**VAMP7, Vesicle-associated membrane protein 7 in Bos taurus**

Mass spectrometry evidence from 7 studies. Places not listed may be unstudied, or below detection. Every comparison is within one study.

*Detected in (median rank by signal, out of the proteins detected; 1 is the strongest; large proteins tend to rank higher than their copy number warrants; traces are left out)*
• embryo  #460 of 1700 (1 study)
• 4-6 cell embryo  #530 of 1600 (1 study)
• 8-12 cell embryo  #550 of 1600 (1 study)
• myoblasts  #1300 of 4800 (1 study)
• kidney  #2300 of 5200 (1 study)
• arcuate nucleus  #2400 of 4300 (1 study)
• granulosa cells  #2600 of 4100 (1 study)
• anterior pituitary  #2600 of 3800 (1 study)

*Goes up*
• primary bovine myoblast lines derived from skeletal muscle and expanded in culture | conventional differentiation medium vs undifferentiated myoblasts in myoblast medium | 1.5x (n=2)

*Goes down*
• pools of 4 in vivo-developed embryos from Holstein donor cows | blastocyst vs 8-12 cell stage | 8.2x (n=4)